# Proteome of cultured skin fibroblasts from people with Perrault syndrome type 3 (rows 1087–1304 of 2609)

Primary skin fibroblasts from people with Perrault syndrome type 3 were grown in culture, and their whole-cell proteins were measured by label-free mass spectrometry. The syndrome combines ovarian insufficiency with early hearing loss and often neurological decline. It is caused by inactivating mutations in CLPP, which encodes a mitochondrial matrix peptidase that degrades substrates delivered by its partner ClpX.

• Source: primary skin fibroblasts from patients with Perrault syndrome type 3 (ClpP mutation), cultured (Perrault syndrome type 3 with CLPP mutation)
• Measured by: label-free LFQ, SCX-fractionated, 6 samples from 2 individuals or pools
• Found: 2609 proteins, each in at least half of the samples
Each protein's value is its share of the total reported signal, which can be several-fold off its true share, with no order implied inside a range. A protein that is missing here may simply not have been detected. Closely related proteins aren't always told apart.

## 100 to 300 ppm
• AAK1
• ACAD9
• ACSL4
• ACTR3
• AGPS
• ANKRD18A/ANKRD18B
• AP2A2
• ARFGAP3
• ARFIP1
• ARSA
• ARSB
• ASL
• ATXN2
• BAG3
• BCL2L13
• BPNT1
• CCDC47
• CDK5RAP3
• CDV3
• CRK
• CTBP1
• CTHRC1
• CUL4B
• DCLK1
• DCXR
• DRG2
• ECPAS
• EDC4
• EIF3H
• EML1
• EPN1
• EPS8
• FAM114A2
• FLOT1
• GALM
• GALNT5
• GLIPR2
• HNRNPH3
• LAMA4
• MAP2K3
• MAPRE1
• MESD
• MFSD10
• MIA3
• NEDD8
• NPEPL1
• NRBP1
• OSBPL8
• PHLDB1
• PON2
• PPFIBP1
• PPM1F
• PSMA7
• PSMC5
• PSMC6
• PTGR1
• RAB11FIP5
• RAP2B
• RAPH1
• SCAMP1
• SFXN1
• SH3D19
• SH3KBP1
• SPART
• SRSF6
• STAU1
• STING1
• STK24
• STX12
• SVIL
• SWAP70
• TBCD
• TECR
• TMEM165
• TOMM70
• TOR1AIP2
• TRIM28
• UBXN4
• UFL1
• UQCRC1
• USP9X
• YTHDF3
• ZRANB2

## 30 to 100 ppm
• ABCC1
• ABCE1
• ADRM1
• ADSL
• AKAP9
• AKR1A1
• ALDH4A1
• ALYREF
• ANKMY2
• ANKRD13A
• ANTXR2
• APOL2
• APPL1
• ASMTL
• ATL1
• ATP5MG
• CBS
• CDC42
• CERS2
• CKAP5
• CLIP2
• CLTB
• CNN3
• CNOT3
• COL5A2
• COPS4
• CPNE1
• CPT1A
• CRAT
• CTBP2
• CTNNA2
• CTTNBP2NL
• DCTN4
• DEK
• DENR
• DFFA
• DNAJB2
• DST
• ECHDC1
• EIF4G3
• ESD
• FAM3C
• FSTL1
• GOLGA2
• GOLGB1
• GPN1
• H6PD
• HNRNPH1
• HPRT1
• HSD17B10
• IST1
• ITGA4
• LETM1
• LIPA
• LOX
• LRRC15
• LSS
• MAP4K5
• MAP7D1
• MCCC2
• MTAP
• MTSS2
• NANS
• NCK1
• NECAP2
• NUCB1
• NUP62
• OPA1
• OSBPL3
• PACS1
• PACSIN2
• PARP4
• PCK2
• PCNP
• PDAP1
• PDCD5
• PDHA1
• PFAS
• PFDN2
• PITPNB
• PLCB3
• PNP
• PNPLA6
• PPM1G
• PPME1
• PPP6C
• PRMT5
• PRRC2C
• PSMD7
• PSMD9
• PSME2
• RAB18
• RAB34
• RAB6A
• RAI14
• RANGAP1
• RBPMS
• RCN2
• RDH11
• RDX
• RHOT2
• ROCK2
• RPS12
• S100A16
• SCYL2
• SEC16A
• SEC23IP
• SEC61B
• SERINC1
• SERPINB8
• SKIC2
• SLIRP
• SQOR
• SRGAP1
• STXBP1
• SUCLG2
• SUN2
• TAF15
• TCOF1
• THOP1
• THRAP3
• TIMM44
• TMEM214
• TMPO
• TMX4
• TPM3
• TRIOBP
• UBA3
• UBA7
• UBE2L3
• UNC45A
• UQCRFS1/UQCRFS1P1
• VCPIP1
• YTHDF2
• ZPR1